## IGL@ protein (IGL@) in Bos taurus

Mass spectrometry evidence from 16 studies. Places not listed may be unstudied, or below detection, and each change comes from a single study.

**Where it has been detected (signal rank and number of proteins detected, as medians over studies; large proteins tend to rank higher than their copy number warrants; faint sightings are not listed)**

- milk somatic cells; no. 35 of 1500 (1 study)
- milk; no. 16 of 290 (2 studies, 15 to 17)
- milk (Bos mutus with Bos taurus); no. 26 of 410 (1 study)
- cumulus cells; no. 78 of 2100 (1 study)
- kidney; no. 220 of 5200 (1 study)
- arcuate nucleus; no. 250 of 4300 (1 study)
- blood plasma; no. 72 of 260 (1 study)
- oocytes; no. 140 of 560 (1 study)
- skeletal muscle; no. 98 of 220 (1 study)
- cerebral cortex; no. 280 of 1200 (1 study)
- sperm; no. 480 of 1700 (1 study)
- blastocyst; no. 580 of 2300 (1 study)
- submandibular gland; no. 780 of 3100 (1 study)

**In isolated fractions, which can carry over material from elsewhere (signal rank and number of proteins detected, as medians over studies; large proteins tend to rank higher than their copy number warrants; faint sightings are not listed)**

- endometrium, decellularized extracellular matrix; no. 28 of 1900 (1 study)
- ovarian medulla, decellularized extracellular matrix; no. 34 of 2200 (1 study)
- uterine fluid, extracellular vesicles; no. 32 of 1600 (2 studies, 3 to 61)
- oviduct, decellularized extracellular matrix; no. 54 of 2500 (1 study)
- ovarian cortex, decellularized extracellular matrix; no. 59 of 1900 (1 study)
- seminal plasma, extracellular vesicles; no. 250 of 1800 (1 study)

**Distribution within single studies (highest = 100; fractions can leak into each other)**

- ovarian medulla decellularized extracellular matrix 100, endometrium decellularized extracellular matrix 68, ovarian cortex decellularized extracellular matrix 52, oviduct decellularized extracellular matrix 48

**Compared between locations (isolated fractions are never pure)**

- ovarian cortex vs ovarian medulla — Bos taurus decellularized extracellular matrix — 1.9× lower (n=10)